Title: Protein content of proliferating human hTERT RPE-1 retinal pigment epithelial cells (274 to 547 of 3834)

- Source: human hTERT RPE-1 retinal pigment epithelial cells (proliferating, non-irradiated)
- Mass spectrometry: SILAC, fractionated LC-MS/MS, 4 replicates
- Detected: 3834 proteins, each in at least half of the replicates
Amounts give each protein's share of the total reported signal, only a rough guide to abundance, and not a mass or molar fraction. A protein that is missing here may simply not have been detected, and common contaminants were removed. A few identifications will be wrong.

Gene,Accession,Protein name,Abundance (ppm),Detected in
CAPNS1,P04632,Calpain small subunit 1,380,4/4
NPEPPS,P55786,Puromycin-sensitive aminopeptidase,380,4/4
CSRP1,P21291,Cysteine and glycine-rich protein 1,380,4/4
GSTO1,P78417,Glutathione S-transferase omega-1,380,4/4
HNRNPM,P52272,Heterogeneous nuclear ribonucleoprotein M,380,4/4
IGF2R,P11717,Cation-independent mannose-6-phosphate receptor,370,4/4
TXNDC5,Q8NBS9,Thioredoxin domain-containing protein 5,370,4/4
LMNB2,Q03252,Lamin-B2,370,4/4
RAB7A,P51149,Ras-related protein Rab-7a,370,4/4
MATR3,P43243,Matrin-3,370,4/4
FHL2,Q14192,Four and a half LIM domains protein 2,370,4/4
LTA4H,P09960,Leukotriene A-4 hydrolase,370,4/4
RHOC,P08134,Rho-related GTP-binding protein RhoC,360,4/4
ARPC4,P59998,Actin-related protein 2/3 complex subunit 4,360,4/4
RPL13,P26373,Large ribosomal subunit protein eL13,360,4/4
DPYSL3,Q14195,Dihydropyrimidinase-related protein 3,360,4/4
ITGA5,P08648,Integrin alpha-5,360,4/4
PAPSS2,O95340,Bifunctional 3'-phosphoadenosine 5'-phosphosulfate synthase 2,360,4/4
RPS10/RPS10P5,P46783,Small ribosomal subunit protein eS10,360,4/4
TPD52L2,O43399,Tumor protein D54,360,4/4
CSDE1,O75534,Cold shock domain-containing protein E1,350,4/4
ANXA11,P50995,Annexin A11,350,4/4
STRAP,Q9Y3F4,Serine-threonine kinase receptor-associated protein,350,4/4
ANP32B,Q92688,Acidic leucine-rich nuclear phosphoprotein 32 family member B,350,4/4
PSMD2,Q13200,26S proteasome non-ATPase regulatory subunit 2,350,4/4
SKP1,P63208,S-phase kinase-associated protein 1,350,4/4
CNBP,P62633,CCHC-type zinc finger nucleic acid binding protein,350,4/4
C1QBP,Q07021,"Complement component 1 Q subcomponent-binding protein, mitochondrial",350,4/4
RPS15A,P62244,Small ribosomal subunit protein uS8,340,4/4
DST,Q03001,Dystonin,340,4/4
CALD1,Q05682,Caldesmon,340,4/4
IMPDH2,P12268,Inosine-5'-monophosphate dehydrogenase 2,340,4/4
PAICS,P22234,Bifunctional phosphoribosylaminoimidazole carboxylase/phosphoribosylaminoimidazole succinocarboxamide synthetase,340,4/4
CSTB,P04080,Cystatin-B,340,4/4
LRP1,Q07954,Prolow-density lipoprotein receptor-related protein 1,340,4/4
PSMC1,P62191,26S proteasome regulatory subunit 4,330,4/4
COPB1,P53618,Coatomer subunit beta,330,4/4
PSMA6,P60900,Proteasome subunit alpha type-6,330,4/4
VPS35,Q96QK1,Vacuolar protein sorting-associated protein 35,330,4/4
HNRNPC,P07910,Heterogeneous nuclear ribonucleoproteins C1/C2,330,4/4
RUVBL2,Q9Y230,RuvB-like 2,330,4/4
PSMA1,P25786,Proteasome subunit alpha type-1,330,4/4
RUVBL1,Q9Y265,RuvB-like 1,330,4/4
HNRNPR,O43390,Heterogeneous nuclear ribonucleoprotein R,330,4/4
AP2B1,P63010,AP-2 complex subunit beta,320,4/4
PFKP,Q01813,"ATP-dependent 6-phosphofructokinase, platelet type",320,4/4
AKR1B1,P15121,Aldo-keto reductase family 1 member B1,320,4/4
CAPZB,P47756,F-actin-capping protein subunit beta,320,4/4
HNRNPL,P14866,Heterogeneous nuclear ribonucleoprotein L,320,4/4
ILF3,Q12906,Interleukin enhancer-binding factor 3,320,4/4
RPS21,P63220,Small ribosomal subunit protein eS21,320,4/4
RBMX/RBMXL1,P38159,"RNA-binding motif protein, X chromosome",320,4/4
COPG1,Q9Y678,Coatomer subunit gamma-1,320,4/4
VCAN,P13611,Versican core protein,320,4/4
EIF6,P56537,Eukaryotic translation initiation factor 6,320,4/4
MKI67,P46013,Proliferation marker protein Ki-67,310,4/4
RAB6A,P20340,Ras-related protein Rab-6A,310,4/4
SNRNP200,O75643,U5 small nuclear ribonucleoprotein 200 kDa helicase,310,4/4
SEC31A,O94979,Protein transport protein Sec31A,310,4/4
RPS26/RPS26P11,P62854,Small ribosomal subunit protein eS26,310,4/4
EIF3A,Q14152,Eukaryotic translation initiation factor 3 subunit A,310,4/4
UQCRC1,P31930,"Cytochrome b-c1 complex subunit 1, mitochondrial",310,4/4
IARS1,P41252,"Isoleucine--tRNA ligase, cytoplasmic",300,4/4
NPC2,P61916,NPC intracellular cholesterol transporter 2,300,4/4
RPS13,P62277,Small ribosomal subunit protein uS15,300,4/4
USP5,P45974,Ubiquitin carboxyl-terminal hydrolase 5,300,4/4
SEPTIN9,Q9UHD8,Septin-9,300,4/4
RCN1,Q15293,Reticulocalbin-1,300,4/4
KLC1,Q07866,Kinesin light chain 1,300,4/4
EPHA2,P29317,Ephrin type-A receptor 2,300,4/4
RPL27,P61353,Large ribosomal subunit protein eL27,300,4/4
FBN1,P35555,Fibrillin-1,300,4/4
PYGB,P11216,"Glycogen phosphorylase, brain form",300,4/4
EIF3L,Q9Y262,Eukaryotic translation initiation factor 3 subunit L,290,4/4
CBX3,Q13185,Chromobox protein homolog 3,290,4/4
HDGF,P51858,Hepatoma-derived growth factor,290,4/4
RPL7,P18124,Large ribosomal subunit protein uL30,290,4/4
ESD,P10768,S-formylglutathione hydrolase,290,4/4
USP14,P54578,Ubiquitin carboxyl-terminal hydrolase 14,290,4/4
SCRN1,Q12765,Secernin-1,290,4/4
TNC,P24821,Tenascin,290,4/4
RPL10A,P62906,Large ribosomal subunit protein uL1,280,4/4
CPNE3,O75131,Copine-3,280,4/4
GLUD1/GLUD2,P00367,"Glutamate dehydrogenase 1, mitochondrial",280,4/4
MTHFD1,P11586,"C-1-tetrahydrofolate synthase, cytoplasmic",280,4/4
SEPTIN2,Q15019,Septin-2,280,4/4
SHMT2,P34897,"Serine hydroxymethyltransferase, mitochondrial",280,4/4
CCT6A,P40227,T-complex protein 1 subunit zeta,280,4/4
KHSRP,Q92945,Far upstream element-binding protein 2,280,4/4
UBE2V1,Q13404,Ubiquitin-conjugating enzyme E2 variant 1,280,4/4
PA2G4,Q9UQ80,Proliferation-associated protein 2G4,270,4/4
HINT1,P49773,Adenosine 5'-monophosphoramidase HINT1,270,4/4
CBR1,P16152,Carbonyl reductase [NADPH] 1,270,4/4
ALDH1A3,P47895,Retinaldehyde dehydrogenase 3,270,4/4
ZC3H7A,Q8IWR0,Zinc finger CCCH domain-containing protein 7A,270,4/4
SEPTIN11,Q9NVA2,Septin-11,270,4/4
TTN,Q8WZ42,Titin,270,4/4
COTL1,Q14019,Coactosin-like protein,270,4/4
RPL17,P18621,Large ribosomal subunit protein uL22,270,4/4
ILF2,Q12905,Interleukin enhancer-binding factor 2,270,4/4
SLC3A2,P08195,Amino acid transporter heavy chain SLC3A2,270,4/4
IMMT,Q16891,MICOS complex subunit MIC60,270,4/4
RECQL,P46063,ATP-dependent DNA helicase Q1,270,4/4
CSE1L,P55060,Exportin-2,270,4/4
TPM2,Q5TCU3,Tropomyosin 2,270,4/4
PSMD8,P48556,26S proteasome non-ATPase regulatory subunit 8,260,4/4
TNPO1,Q92973,Transportin-1,260,4/4
GNAI2,P04899,Guanine nucleotide-binding protein G(i) subunit alpha-2,260,4/4
PSMC2,P35998,26S proteasome regulatory subunit 7,260,4/4
GCN1,Q92616,Stalled ribosome sensor GCN1,260,4/4
CAPRIN1,Q14444,Caprin-1,260,4/4
TFRC,P02786,Transferrin receptor protein 1,260,4/4
NUMA1,Q14980,Nuclear mitotic apparatus protein 1,260,4/4
KPNB1,Q14974,Importin subunit beta-1,260,4/4
ADAR,P55265,Double-stranded RNA-specific adenosine deaminase,260,4/4
EIF3C/EIF3CL,Q99613,Eukaryotic translation initiation factor 3 subunit C,260,4/4
HNRNPH3,P31942,Heterogeneous nuclear ribonucleoprotein H3,260,4/4
DCTN1,Q14203,Dynactin subunit 1,260,4/4
TMX2,Q9Y320,Thioredoxin-related transmembrane protein 2,260,4/4
RARS1,P54136,"Arginine--tRNA ligase, cytoplasmic",250,4/4
EIF1,P41567,Eukaryotic translation initiation factor 1,250,4/4
ADK,P55263,Adenosine kinase,250,4/4
EHD1,Q9H4M9,EH domain-containing protein 1,250,4/4
PSMA5,P28066,Proteasome subunit alpha type-5,250,4/4
TBL1X/TBL1Y,O60907,F-box-like/WD repeat-containing protein TBL1X,250,2/4
DDX21,Q9NR30,Nucleolar RNA helicase 2,250,4/4
ACTR1A,P61163,Alpha-centractin,250,4/4
RPL18,Q07020,Large ribosomal subunit protein eL18,250,4/4
PCBP2,Q15366,Poly(rC)-binding protein 2,250,4/4
ATP2A2,P16615,Sarcoplasmic/endoplasmic reticulum calcium ATPase 2,250,4/4
BZW1,Q7L1Q6,eIF5-mimic protein 2,240,4/4
YBX1,P67809,Y-box-binding protein 1,240,4/4
RBM14,Q96PK6,RNA-binding protein 14,240,4/4
GART,P22102,Trifunctional purine biosynthetic protein adenosine-3,240,4/4
ATL3,Q6DD88,Atlastin-3,240,4/4
BANF1,O75531,Barrier-to-autointegration factor,240,3/4
AHNAK2,Q8IVF2,Protein AHNAK2,240,4/4
PGD,P52209,"6-phosphogluconate dehydrogenase, decarboxylating",240,4/4
GTF2I,P78347,General transcription factor II-I,240,4/4
TUBB6,Q9BUF5,Tubulin beta-6 chain,240,4/4
FUS,P35637,RNA-binding protein FUS,240,4/4
ITGA2,P17301,Integrin alpha-2,240,4/4
DNM1L,O00429,Dynamin-1-like protein,240,4/4
ECI2,O75521,Enoyl-CoA delta isomerase 2,240,4/4
ARPC1A,E9PF58,Actin related protein 2/3 complex subunit 1A,230,4/4
DDB1,Q16531,DNA damage-binding protein 1,230,4/4
SEC23A,Q15436,Protein transport protein Sec23A,230,4/4
RPS28,P62857,Small ribosomal subunit protein eS28,230,4/4
HNRNPDL,O14979,Heterogeneous nuclear ribonucleoprotein D-like,230,4/4
U2AF2,P26368,Splicing factor U2AF 65 kDa subunit,230,4/4
MYH10,P35580,Myosin-10,230,4/4
KARS1,Q15046,Lysine--tRNA ligase,230,4/4
PSMC6,P62333,26S proteasome regulatory subunit 10B,230,4/4
AIMP1,Q12904,Aminoacyl tRNA synthase complex-interacting multifunctional protein 1,230,4/4
MYL12B,O14950,Myosin regulatory light chain 12B,230,4/4
TOP1,P11387,DNA topoisomerase 1,230,4/4
ANP32E,Q9BTT0,Acidic leucine-rich nuclear phosphoprotein 32 family member E,230,4/4
PDLIM1,O00151,PDZ and LIM domain protein 1,230,4/4
ERGIC2,Q96RQ1,Endoplasmic reticulum-Golgi intermediate compartment protein 2,230,4/4
CAPZA1,P52907,F-actin-capping protein subunit alpha-1,230,4/4
GSPT1,P15170,Eukaryotic peptide chain release factor GTP-binding subunit ERF3A,220,4/4
RPS7,P62081,Small ribosomal subunit protein eS7,220,4/4
EEA1,Q15075,Early endosome antigen 1,220,4/4
AHCY,P23526,Adenosylhomocysteinase,220,4/4
SRSF7,Q16629,Serine/arginine-rich splicing factor 7,220,4/4
HADHB,P55084,"Trifunctional enzyme subunit beta, mitochondrial",220,4/4
NASP,P49321,Nuclear autoantigenic sperm protein,220,4/4
CRTAP,O75718,Cartilage-associated protein,220,4/4
IDH2,P48735,"Isocitrate dehydrogenase [NADP], mitochondrial",220,4/4
SRSF3,P84103,Serine/arginine-rich splicing factor 3,220,4/4
PSME2,Q9UL46,Proteasome activator complex subunit 2,220,4/4
GPI,P06744,Glucose-6-phosphate isomerase,220,4/4
TARS1,P26639,"Threonine--tRNA ligase 1, cytoplasmic",210,4/4
EIF5B,O60841,Eukaryotic translation initiation factor 5B,210,4/4
BSG,P35613,Basigin,210,4/4
PITRM1,Q5JRX3,"Presequence protease, mitochondrial",210,4/4
RBBP7,Q16576,Histone-binding protein RBBP7,210,4/4
PSMA7,O14818,Proteasome subunit alpha type-7,210,4/4
PRDX3,P30048,"Thioredoxin-dependent peroxide reductase, mitochondrial",210,4/4
OLA1,Q9NTK5,Obg-like ATPase 1,210,4/4
KTN1,Q86UP2,Kinectin,210,4/4
SRM,P19623,Spermidine synthase,210,4/4
ALDH18A1,P54886,Delta-1-pyrroline-5-carboxylate synthase,210,4/4
ACAT1,P24752,"Acetyl-CoA acetyltransferase, mitochondrial",210,4/4
RPL5,P46777,Large ribosomal subunit protein uL18,210,4/4
SEPTIN7,Q16181,Septin-7,210,4/4
NAP1L4,Q99733,Nucleosome assembly protein 1-like 4,210,4/4
CTNND1,O60716,Catenin delta-1,210,4/4
GOT1,P17174,"Aspartate aminotransferase, cytoplasmic",210,4/4
DTYMK,P23919,Thymidylate kinase,210,4/4
MYO1C,O00159,Unconventional myosin-Ic,200,4/4
ERLIN1,O75477,Erlin-1,200,4/4
HERC4,Q5GLZ8,Probable E3 ubiquitin-protein ligase HERC4,200,4/4
PSMD13,Q9UNM6,26S proteasome non-ATPase regulatory subunit 13,200,4/4
GFPT1,Q06210,Glutamine--fructose-6-phosphate aminotransferase [isomerizing] 1,200,4/4
XPO1,O14980,Exportin-1,200,4/4
CTSB,P07858,Cathepsin B,200,4/4
AARS1,P49588,"Alanine--tRNA ligase, cytoplasmic",200,4/4
EIF5,P55010,Eukaryotic translation initiation factor 5,200,4/4
EIF3D,O15371,Eukaryotic translation initiation factor 3 subunit D,200,4/4
LXN,Q9BS40,Latexin,200,4/4
SRI,P30626,Sorcin,200,4/4
EIF4E,P06730,Eukaryotic translation initiation factor 4E,200,4/4
LAMB1,P07942,Laminin subunit beta-1,200,4/4
ACO2,Q99798,"Aconitate hydratase, mitochondrial",200,4/4
TPR,P12270,Nucleoprotein TPR,200,4/4
RRM1,P23921,Ribonucleoside-diphosphate reductase large subunit,200,4/4
ARHGAP1,Q07960,Rho GTPase-activating protein 1,200,4/4
CLTA,P09496,Clathrin light chain A,200,4/4
ALCAM,Q13740,CD166 antigen,200,4/4
GOT2,P00505,"Aspartate aminotransferase, mitochondrial",200,4/4
NARS1,O43776,"Asparagine--tRNA ligase, cytoplasmic",200,4/4
ENO2,P09104,Gamma-enolase,200,4/4
PSMB2,P49721,Proteasome subunit beta type-2,200,4/4
IPO7,O95373,Importin-7,200,4/4
GLO1,Q04760,Lactoylglutathione lyase,200,4/4
RAP1B/RAP1BL,P61224,Ras-related protein Rap-1b,190,4/4
GLRX3,O76003,Glutaredoxin-3,190,4/4
PHB1,P35232,Prohibitin 1,190,4/4
CSNK2A1/CSNK2A3,P68400,Casein kinase II subunit alpha,190,4/4
RPL9,P32969,Large ribosomal subunit protein uL6,190,4/4
CKAP5,Q14008,Cytoskeleton-associated protein 5,190,4/4
CNN2,Q99439,Calponin-2,190,4/4
KIF21B,O75037,Kinesin-like protein KIF21B,190,4/4
PARP1,P09874,Poly [ADP-ribose] polymerase 1,190,4/4
ALDH7A1,P49419,Alpha-aminoadipic semialdehyde dehydrogenase,190,4/4
MAPRE1,Q15691,Microtubule-associated protein RP/EB family member 1,190,4/4
FABP5,Q01469,Fatty acid-binding protein 5,190,4/4
ANXA7,P20073,Annexin A7,190,4/4
HSD17B4,P51659,Peroxisomal multifunctional enzyme type 2,190,4/4
PSMD6,Q15008,26S proteasome non-ATPase regulatory subunit 6,190,4/4
PDLIM7,Q9NR12,PDZ and LIM domain protein 7,190,4/4
MCM2,P49736,DNA replication licensing factor MCM2,190,4/4
HUWE1,Q7Z6Z7,E3 ubiquitin-protein ligase HUWE1,190,4/4
EIF3B,P55884,Eukaryotic translation initiation factor 3 subunit B,180,4/4
TBCA,O75347,Tubulin-specific chaperone A,180,4/4
DARS1,P14868,"Aspartate--tRNA ligase, cytoplasmic",180,4/4
PSAT1,Q9Y617,Phosphoserine aminotransferase,180,4/4
QARS1,P47897,Glutamine--tRNA ligase,180,4/4
DPP3,Q9NY33,Dipeptidyl peptidase 3,180,4/4
RNPEP,Q9H4A4,Aminopeptidase B,180,4/4
TMPO,P42166,"Lamina-associated polypeptide 2, isoform alpha",180,4/4
LMAN1,P49257,Protein ERGIC-53,180,4/4
ELOC,Q15369,Elongin-C,180,4/4
PSMB1,P20618,Proteasome subunit beta type-1,180,4/4
ESYT1,Q9BSJ8,Extended synaptotagmin-1,180,4/4
FKBP4,Q02790,Peptidyl-prolyl cis-trans isomerase FKBP4,180,4/4
SETD3,Q86TU7,Actin-histidine N-methyltransferase,180,4/4
PIN1,Q13526,Peptidyl-prolyl cis-trans isomerase NIMA-interacting 1,180,4/4
HARS1,P12081,"Histidine--tRNA ligase, cytoplasmic",180,4/4
PSMD4,P55036,26S proteasome non-ATPase regulatory subunit 4,180,4/4
RPL32,P62910,Large ribosomal subunit protein eL32,180,4/4
RAB2A,P61019,Ras-related protein Rab-2A,180,4/4
PPP1CA,P62136,Serine/threonine-protein phosphatase PP1-alpha catalytic subunit,180,4/4
EIF3K,Q9UBQ5,Eukaryotic translation initiation factor 3 subunit K,180,4/4
CHCHD3,Q9NX63,MICOS complex subunit MIC19,180,4/4
SF3B1,O75533,Splicing factor 3B subunit 1,180,4/4
P4HA1,P13674,Prolyl 4-hydroxylase subunit alpha-1,170,4/4
RPS6,P62753,Small ribosomal subunit protein eS6,170,4/4
HNRNPUL1,Q9BUJ2,Heterogeneous nuclear ribonucleoprotein U-like protein 1,170,4/4
SF3A3,Q12874,Splicing factor 3A subunit 3,170,4/4
SH3BP4,Q9P0V3,SH3 domain-binding protein 4,170,4/4
TOMM34,Q15785,Mitochondrial import receptor subunit TOM34,170,4/4
COPZ1,P61923,Coatomer subunit zeta-1,170,4/4
CAV1,Q03135,Caveolin-1,170,4/4
TWF2,Q6IBS0,Twinfilin-2,170,4/4
ATXN10,Q9UBB4,Ataxin-10,170,4/4
ABCE1,P61221,ATP-binding cassette sub-family E member 1,170,4/4
ATP6V1A,P38606,V-type proton ATPase catalytic subunit A,170,4/4
LRRFIP1,Q32MZ4,Leucine-rich repeat flightless-interacting protein 1,170,4/4
SEC22B,O75396,Vesicle-trafficking protein SEC22b,170,4/4
PSMD3,O43242,26S proteasome non-ATPase regulatory subunit 3,170,4/4
LARS1,Q9P2J5,"Leucine--tRNA ligase, cytoplasmic",170,4/4
PRMT1,Q99873,Protein arginine N-methyltransferase 1,170,4/4